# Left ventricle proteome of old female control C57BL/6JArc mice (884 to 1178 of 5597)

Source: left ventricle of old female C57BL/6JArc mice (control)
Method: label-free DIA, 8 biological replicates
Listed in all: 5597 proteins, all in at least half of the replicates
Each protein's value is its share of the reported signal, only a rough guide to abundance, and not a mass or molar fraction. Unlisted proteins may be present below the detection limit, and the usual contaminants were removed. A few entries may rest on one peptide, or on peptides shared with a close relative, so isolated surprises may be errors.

Bpgm (Bisphosphoglycerate mutase) | 99 ppm
Itih1 (Inter-alpha-trypsin inhibitor heavy chain H1) | 99 ppm
Kpnb1 (Importin subunit beta-1) | 99 ppm
Timm23 (Mitochondrial import inner membrane translocase subunit Tim23) | 99 ppm
Ola1 (Obg-like ATPase 1) | 99 ppm
Rpl15 (Large ribosomal subunit protein eL15) | 97 ppm
Itga7 (Integrin alpha-7) | 97 ppm
Ank1 (Ankyrin-1) | 97 ppm
Ipo5 (Importin-5) | 97 ppm
Myo1c (Unconventional myosin-Ic) | 97 ppm
Gnb1 (Guanine nucleotide-binding protein G(I)/G(S)/G(T) subunit beta-1) | 96 ppm
Apoa4 (Apolipoprotein A-IV) | 96 ppm
Pgd (6-phosphogluconate dehydrogenase, decarboxylating) | 96 ppm
Tmem11 (Transmembrane protein 11, mitochondrial) | 96 ppm
Hnrnph1 (Heterogeneous nuclear ribonucleoprotein H) | 96 ppm
Rpl28 (Large ribosomal subunit protein eL28) | 94 ppm
Fitm2 (Acyl-coenzyme A diphosphatase FITM2) | 94 ppm
Dync1li1 (Cytoplasmic dynein 1 light intermediate chain 1) | 94 ppm
Dynlrb1 (Dynein light chain roadblock-type 1) | 94 ppm
Gpx3 (Glutathione peroxidase 3) | 94 ppm
Igf2r (Cation-independent mannose-6-phosphate receptor) | 94 ppm
Atox1 (Copper transport protein ATOX1) | 94 ppm
Pura (Transcriptional activator protein Pur-alpha) | 94 ppm
Fam136a (Protein FAM136A) | 94 ppm
Tomm22 (Mitochondrial import receptor subunit TOM22 homolog) | 94 ppm
Ilk (Scaffold protein ILK) | 93 ppm
Vat1 (Synaptic vesicle membrane protein VAT-1 homolog) | 93 ppm
Cd81 (CD81 antigen) | 93 ppm
Psmb7 (Proteasome subunit beta type-7) | 93 ppm
Rab1b (Ras-related protein Rab-1B) | 92 ppm
Pls3 (Plastin-3) | 92 ppm
Mylk3 (Myosin light chain kinase 3) | 92 ppm
F13a1 (Coagulation factor XIII A chain) | 92 ppm
Capn2 (Calpain-2 catalytic subunit) | 92 ppm
Rps15 (Small ribosomal subunit protein uS19) | 92 ppm
Dhrs11 (Dehydrogenase/reductase SDR family member 11) | 91 ppm
Ywhaq (14-3-3 protein theta) | 91 ppm
Rnh1 (Ribonuclease inhibitor) | 91 ppm
Psmd2 (26S proteasome non-ATPase regulatory subunit 2) | 91 ppm
Rpl35a (Large ribosomal subunit protein eL33) | 91 ppm
Rpl18a (Large ribosomal subunit protein eL20) | 90 ppm
Skp1 (S-phase kinase-associated protein 1) | 90 ppm
Iba57 (Iron-sulfur cluster assembly factor IBA57, mitochondrial) | 90 ppm
Otc (Ornithine transcarbamylase, mitochondrial) | 90 ppm
Rab2a (Ras-related protein Rab-2A) | 90 ppm
Lpl (Lipoprotein lipase) | 89 ppm
Shmt2 (Serine hydroxymethyltransferase, mitochondrial) | 89 ppm
Lta4h (Leukotriene A-4 hydrolase) | 89 ppm
Calu (Calumenin) | 89 ppm
Ube2k (Ubiquitin-conjugating enzyme E2 K) | 89 ppm
Zfyve19 (Abscission/NoCut checkpoint regulator) | 89 ppm
Washc4 (WASH complex subunit 4) | 89 ppm, detected in 7 of 8
Rps27l (Small ribosomal subunit protein eS27-like) | 89 ppm
Uchl3 (Ubiquitin carboxyl-terminal hydrolase isozyme L3) | 89 ppm
Hspa12b (Heat shock 70 kDa protein 12B) | 88 ppm
Acp6 (Lysophosphatidic acid phosphatase type 6) | 88 ppm
Wars1 (Tryptophan--tRNA ligase, cytoplasmic) | 88 ppm
Mrpl22 (Large ribosomal subunit protein uL22m) | 88 ppm
Fkbp4 (Peptidyl-prolyl cis-trans isomerase FKBP4) | 88 ppm
Mrpl45 (Large ribosomal subunit protein mL45) | 88 ppm
Psmc2 (26S proteasome regulatory subunit 7) | 88 ppm
Eprs1 (Bifunctional glutamate/proline--tRNA ligase) | 87 ppm
Prkaca (cAMP-dependent protein kinase catalytic subunit alpha) | 87 ppm
Me1 (NADP-dependent malic enzyme) | 87 ppm
Arpc2 (Actin-related protein 2/3 complex subunit 2) | 87 ppm
Atad3a (ATPase family AAA domain-containing protein 3A) | 87 ppm
Prps1 (Ribose-phosphate pyrophosphokinase 1) | 87 ppm
Cmpk1 (UMP-CMP kinase) | 87 ppm
Psmd11 (26S proteasome non-ATPase regulatory subunit 11) | 87 ppm
Ube2m (NEDD8-conjugating enzyme Ubc12) | 87 ppm
Plg (Plasminogen) | 86 ppm
Rab5a (Ras-related protein Rab-5A) | 86 ppm
Unc45b (Protein unc-45 homolog B) | 86 ppm
Bgn (Biglycan) | 86 ppm
Xirp1 (Xin actin-binding repeat-containing protein 1) | 86 ppm
Amacr (Alpha-methylacyl-CoA racemase) | 86 ppm
Gpd1 (Glycerol-3-phosphate dehydrogenase [NAD(+)], cytoplasmic) | 86 ppm
Actr3 (Actin-related protein 3) | 86 ppm
Ywhab (14-3-3 protein beta/alpha) | 86 ppm
Psmd13 (26S proteasome non-ATPase regulatory subunit 13) | 86 ppm
Acsf3 (Malonate--CoA ligase ACSF3, mitochondrial) | 86 ppm
Vapa (Vesicle-associated membrane protein-associated protein A) | 86 ppm
Tcp1 (T-complex protein 1 subunit alpha) | 86 ppm
Clpp (ATP-dependent Clp protease proteolytic subunit, mitochondrial) | 85 ppm
Gdi1 (Rab GDP dissociation inhibitor alpha) | 85 ppm
Coq5 (2-methoxy-6-polyprenyl-1,4-benzoquinol methylase, mitochondrial) | 85 ppm
Hdgf (Hepatoma-derived growth factor) | 85 ppm
Impa1 (Inositol monophosphatase 1) | 85 ppm
Lamp1 (Lysosome-associated membrane glycoprotein 1) | 85 ppm
Pfn2 (Profilin-2) | 85 ppm
Coro6 (Coronin-6) | 84 ppm
Syncrip (Heterogeneous nuclear ribonucleoprotein Q) | 84 ppm
Surf4 (Surfeit locus protein 4) | 84 ppm
Eif4b (Eukaryotic translation initiation factor 4B) | 84 ppm
Lmnb1 (Lamin-B1) | 84 ppm
Sart1 (U4/U6.U5 tri-snRNP-associated protein 1) | 84 ppm
Tmem160 (Transmembrane protein 160) | 84 ppm
Pdk3 ([Pyruvate dehydrogenase (acetyl-transferring)] kinase isozyme 3, mitochondrial) | 83 ppm
Capns1 (Calpain small subunit 1) | 83 ppm
Timm17b (Mitochondrial import inner membrane translocase subunit Tim17-B) | 83 ppm
Cmya5 (Cardiomyopathy-associated protein 5) | 83 ppm
Rab5b (Ras-related protein Rab-5B) | 83 ppm
Ap1b1 (AP-1 complex subunit beta-1) | 83 ppm
Ptges2 (Prostaglandin E synthase 2) | 83 ppm
Psmb3 (Proteasome subunit beta type-3) | 83 ppm
Perm1 (PGC-1 and ERR-induced regulator in muscle protein 1) | 83 ppm
Clic1 (Chloride intracellular channel protein 1) | 83 ppm
P01644 (Ig kappa chain V-V region HP R16.7) | 82 ppm
Afg1l (AFG1-like ATPase) | 82 ppm
Mtap (S-methyl-5'-thioadenosine phosphorylase) | 82 ppm
Eml2 (Echinoderm microtubule-associated protein-like 2) | 82 ppm
Rab21 (Ras-related protein Rab-21) | 82 ppm
Itih4 (Inter alpha-trypsin inhibitor, heavy chain 4) | 82 ppm
Bzw2 (eIF5-mimic protein 1) | 82 ppm
Cct6a (T-complex protein 1 subunit zeta) | 82 ppm
Rab18 (Ras-related protein Rab-18) | 82 ppm
Ahsa1 (Activator of 90 kDa heat shock protein ATPase homolog 1) | 82 ppm
Tpm4 (Tropomyosin alpha-4 chain) | 82 ppm
Rpl24 (Large ribosomal subunit protein eL24) | 82 ppm
Psmd1 (26S proteasome non-ATPase regulatory subunit 1) | 81 ppm
Hydin (Hydrocephalus-inducing protein) | 81 ppm
Arpc5l (Actin-related protein 2/3 complex subunit 5-like protein) | 81 ppm
Hnrnpm (Heterogeneous nuclear ribonucleoprotein M) | 81 ppm
Acyp1 (Acylphosphatase-1) | 81 ppm
Pdk1 ([Pyruvate dehydrogenase (acetyl-transferring)] kinase isozyme 1, mitochondrial) | 81 ppm
Map1lc3a (Microtubule-associated protein 1 light chain 3 alpha) | 81 ppm
Lman2 (Vesicular integral-membrane protein VIP36) | 81 ppm
Pcbd2 (Pterin-4-alpha-carbinolamine dehydratase 2) | 80 ppm
Aldh7a1 (Alpha-aminoadipic semialdehyde dehydrogenase) | 80 ppm
Rras (Ras-related protein R-Ras) | 80 ppm
Cav3 (Caveolin-3) | 80 ppm
Trdn (Triadin) | 80 ppm
Hmga1 (High mobility group protein HMG-I/HMG-Y) | 80 ppm
Fermt2 (Fermitin family homolog 2) | 80 ppm
Psmb2 (Proteasome subunit beta type-2) | 79 ppm
Hagh (Hydroxyacylglutathione hydrolase, mitochondrial) | 79 ppm
Mgll (Monoglyceride lipase) | 79 ppm
Hmgn2 (Non-histone chromosomal protein HMG-17) | 79 ppm
Mtch1 (Mitochondrial carrier homolog 1) | 79 ppm
Map3k20 (Mitogen-activated protein kinase kinase kinase 20) | 78 ppm
Cltb (Clathrin light chain B) | 78 ppm
Psmb4 (Proteasome subunit beta type-4) | 78 ppm
Atic (Bifunctional purine biosynthesis protein ATIC) | 78 ppm
Rsu1 (Ras suppressor protein 1) | 78 ppm
Atpaf1 (ATP synthase mitochondrial F1 complex assembly factor 1) | 78 ppm
Pa2g4 (Proliferation-associated protein 2G4) | 78 ppm
Dtna (Dystrobrevin alpha) | 78 ppm
Popdc1 (Popeye domain-containing protein 1) | 77 ppm
Clic4 (Chloride intracellular channel protein 4) | 77 ppm
Tbrg4 (FAST kinase domain-containing protein 4) | 77 ppm
Rpl3l (Large ribosomal subunit protein uL3-like) | 77 ppm
Txn2 (Thioredoxin, mitochondrial) | 77 ppm
Lcp1 (Plastin-2) | 77 ppm
Ppp2r2a (Serine/threonine-protein phosphatase 2A 55 kDa regulatory subunit B alpha isoform) | 77 ppm
Top1 (DNA topoisomerase 1) | 77 ppm
Xdh (Xanthine dehydrogenase/oxidase) | 76 ppm
Hspa4l (Heat shock 70 kDa protein 4L) | 76 ppm
Glrx5 (Glutaredoxin-related protein 5, mitochondrial) | 76 ppm
Mtres1 (Mitochondrial transcription rescue factor 1) | 76 ppm
Prpf8 (Pre-mRNA-processing-splicing factor 8) | 76 ppm
Timm10 (Mitochondrial import inner membrane translocase subunit Tim10) | 76 ppm
Nid2 (Nidogen-2) | 76 ppm
Nt5dc3 (5'-nucleotidase domain-containing protein 3) | 76 ppm
Usp14 (Ubiquitin carboxyl-terminal hydrolase 14) | 76 ppm
P3h2 (Prolyl 3-hydroxylase 2) | 75 ppm, detected in 6 of 8
Nmnat3 (Nicotinamide/nicotinic acid mononucleotide adenylyltransferase 3) | 75 ppm
Srsf1 (Serine/arginine-rich splicing factor 1) | 75 ppm
Gars1 (Glycine--tRNA ligase) | 75 ppm
Timmdc1 (Complex I assembly factor TIMMDC1, mitochondrial) | 75 ppm
Vtn (Vitronectin) | 75 ppm
Myh11 (Myosin-11) | 75 ppm
Map2k1 (Dual specificity mitogen-activated protein kinase kinase 1) | 75 ppm
Col4a2 (Collagen alpha-2(IV) chain) | 75 ppm
Pcbp2 (Poly(rC)-binding protein 2) | 74 ppm
H2-D1 (H-2 class I histocompatibility antigen, D-B alpha chain) | 74 ppm
Slc25a22 (Mitochondrial glutamate carrier 1) | 74 ppm
Alad (Delta-aminolevulinic acid dehydratase) | 74 ppm
Txndc17 (Thioredoxin domain-containing protein 17) | 74 ppm
Oxsm (3-oxoacyl-[acyl-carrier-protein] synthase, mitochondrial) | 74 ppm
Arf5 (ADP-ribosylation factor 5) | 74 ppm
Rpl38 (Large ribosomal subunit protein eL38) | 74 ppm
Cmbl (Carboxymethylenebutenolidase homolog) | 74 ppm
Gnas (Guanine nucleotide-binding protein G(s) subunit alpha isoforms short) | 74 ppm
Psmd9 (26S proteasome non-ATPase regulatory subunit 9) | 74 ppm
S100a13 (Protein S100-A13) | 74 ppm
S100a10 (Protein S100-A10) | 74 ppm
Lama4 (Laminin subunit alpha-4) | 74 ppm
Txlnb (Beta-taxilin) | 73 ppm
Sco1 (Protein SCO1 homolog, mitochondrial) | 73 ppm
Mrpl38 (Large ribosomal subunit protein mL38) | 73 ppm
Arpc3 (Actin-related protein 2/3 complex subunit 3) | 73 ppm
Col1a1 (Collagen alpha-1(I) chain) | 73 ppm
Prkar2a (cAMP-dependent protein kinase type II-alpha regulatory subunit) | 73 ppm
Speg (Striated muscle-specific serine/threonine-protein kinase) | 73 ppm
Pptc7 (Protein phosphatase PTC7 homolog) | 73 ppm
Aamdc (Mth938 domain-containing protein) | 73 ppm
P03987 (Ig gamma-3 chain C region) | 73 ppm, detected in 7 of 8
Fxn (Frataxin, mitochondrial) | 73 ppm
Gpt (Alanine aminotransferase 1) | 73 ppm
Syngr2 (Synaptogyrin-2) | 73 ppm
Rbpms (RNA-binding protein with multiple splicing) | 72 ppm
Rad23b (UV excision repair protein RAD23 homolog B) | 72 ppm
Dusp3 (Dual specificity protein phosphatase 3) | 72 ppm
Wdsub1 (WD repeat, SAM and U-box domain-containing protein 1) | 72 ppm
Psmd7 (26S proteasome non-ATPase regulatory subunit 7) | 72 ppm
Tmem38a (Trimeric intracellular cation channel type A) | 72 ppm
Tmem109 (Voltage-gated monoatomic cation channel TMEM109) | 72 ppm
Srsf3 (Serine/arginine-rich splicing factor 3) | 72 ppm
Psmd3 (26S proteasome non-ATPase regulatory subunit 3) | 72 ppm
Nfs1 (Cysteine desulfurase) | 72 ppm
Gstm5 (Glutathione S-transferase Mu 5) | 71 ppm
Pdcd6ip (Programmed cell death 6-interacting protein) | 71 ppm
Tmx4 (Thioredoxin-related transmembrane protein 4) | 71 ppm
Mmaa (Methylmalonic aciduria type A homolog, mitochondrial) | 71 ppm
Akr1a1 (Aldo-keto reductase family 1 member A1) | 71 ppm
Gpc1 (Glypican-1) | 71 ppm
Rpn1 (Dolichyl-diphosphooligosaccharide--protein glycosyltransferase subunit 1) | 71 ppm
Sypl1 (Synaptophysin-like protein 1) | 71 ppm
Pnpt1 (Polyribonucleotide nucleotidyltransferase 1, mitochondrial) | 71 ppm
Acox1 (Peroxisomal acyl-coenzyme A oxidase 1) | 71 ppm
Asph (Aspartyl/asparaginyl beta-hydroxylase) | 70 ppm
Ddx39b (Spliceosome RNA helicase Ddx39b) | 70 ppm
Dhdh (Trans-1,2-dihydrobenzene-1,2-diol dehydrogenase) | 70 ppm
Mecr (Enoyl-[acyl-carrier-protein] reductase, mitochondrial) | 70 ppm
Cluh (Clustered mitochondria protein homolog) | 70 ppm
Stx12 (Syntaxin-12) | 70 ppm
Dsg2 (Desmoglein-2) | 70 ppm
Mrpl58 (Large ribosomal subunit protein mL62) | 70 ppm
Psmc1 (26S proteasome regulatory subunit 4) | 70 ppm
Ciao3 (Cytosolic iron-sulfur assembly component 3) | 69 ppm
Mthfd1 (C-1-tetrahydrofolate synthase, cytoplasmic) | 69 ppm
Bag2 (BAG family molecular chaperone regulator 2) | 69 ppm
Cyb5r1 (NADH-cytochrome b5 reductase 1) | 69 ppm
Ctnna3 (Catenin alpha-3) | 69 ppm
Ufd1 (Ubiquitin recognition factor in ER-associated degradation protein 1) | 68 ppm
Psme2 (Proteasome activator complex subunit 2) | 68 ppm
Ppp1r12b (Protein phosphatase 1 regulatory subunit 12B) | 68 ppm
Bola1 (BolA-like protein 1) | 68 ppm
Nudt7 (Peroxisomal coenzyme A diphosphatase NUDT7) | 68 ppm
Fdxr (NADPH:adrenodoxin oxidoreductase, mitochondrial) | 68 ppm
Cops8 (COP9 signalosome complex subunit 8) | 68 ppm
Fus (RNA-binding protein FUS) | 67 ppm
Timm8a1 (Mitochondrial import inner membrane translocase subunit Tim8 A) | 67 ppm
Cops4 (COP9 signalosome complex subunit 4) | 67 ppm
Cap2 (Adenylyl cyclase-associated protein 2) | 67 ppm
Sfpq (Splicing factor, proline- and glutamine-rich) | 67 ppm
Vps16 (Vacuolar protein sorting-associated protein 16 homolog) | 67 ppm
Aco1 (Cytoplasmic aconitate hydratase) | 67 ppm
Osbp (Oxysterol-binding protein 1) | 67 ppm
Clu (Clusterin) | 67 ppm
Cygb (Cytoglobin) | 67 ppm
Mapre2 (Microtubule-associated protein RP/EB family member 2) | 67 ppm
Ank2 (Ankyrin-2) | 67 ppm
Gstm7 (Glutathione S-transferase Mu 7) | 67 ppm
Mavs (Mitochondrial antiviral-signaling protein) | 67 ppm
Psmb5 (Proteasome subunit beta type-5) | 67 ppm
Mtarc2 (Mitochondrial amidoxime reducing component 2) | 66 ppm
Tst (Thiosulfate sulfurtransferase) | 66 ppm
Iscu (Iron-sulfur cluster assembly enzyme ISCU) | 66 ppm
Tpp1 (Tripeptidyl-peptidase 1) | 66 ppm
Acot7 (Cytosolic acyl coenzyme A thioester hydrolase) | 66 ppm
Fbxo40 (F-box only protein 40) | 66 ppm
Ddost (Dolichyl-diphosphooligosaccharide--protein glycosyltransferase 48 kDa subunit) | 66 ppm
Rdh14 (Retinol dehydrogenase 14) | 66 ppm
Mfn1 (Mitofusin-1) | 66 ppm
Eif1 (Eukaryotic translation initiation factor 1) | 65 ppm
Rdx (Radixin) | 65 ppm
Lims1 (LIM and senescent cell antigen-like-containing domain protein 1) | 65 ppm
Dnajc19 (Mitochondrial import inner membrane translocase subunit TIM14) | 65 ppm
Sptb (Spectrin beta chain, erythrocytic) | 65 ppm
Cand1 (Cullin-associated NEDD8-dissociated protein 1) | 65 ppm
Chmp4b (Charged multivesicular body protein 4b) | 65 ppm
Galm (Galactose mutarotase) | 65 ppm
Lamp2 (Lysosome-associated membrane glycoprotein 2) | 65 ppm
Pdcd5 (Programmed cell death protein 5) | 65 ppm
Mvp (Major vault protein) | 65 ppm
Lmnb2 (Lamin-B2) | 65 ppm
Mrpl37 (Large ribosomal subunit protein mL37) | 65 ppm
Mien1 (Migration and invasion enhancer 1) | 64 ppm
Smpx (Small muscular protein) | 64 ppm
Eif3k (Eukaryotic translation initiation factor 3 subunit K) | 64 ppm
Dhodh (Dihydroorotate dehydrogenase (quinone), mitochondrial) | 64 ppm
Adh1 (Alcohol dehydrogenase 1) | 64 ppm
Mrps5 (Small ribosomal subunit protein uS5m) | 64 ppm
Dysf (Dysferlin) | 64 ppm
Get3 (ATPase GET3) | 64 ppm
Pmm2 (Phosphomannomutase 2) | 64 ppm
Parvb (Beta-parvin) | 64 ppm
Acacb (Acetyl-CoA carboxylase 2) | 64 ppm
Csrp1 (Cysteine and glycine-rich protein 1) | 64 ppm
Cox7a2l (Cytochrome c oxidase subunit 7A2-like, mitochondrial) | 64 ppm
Glrx (Glutaredoxin-1) | 63 ppm
QNG1 (Queuosine 5'-phosphate N-glycosylase/hydrolase) | 63 ppm
Lnpep (Leucyl-cystinyl aminopeptidase) | 63 ppm
Dnm2 (Dynamin-2) | 63 ppm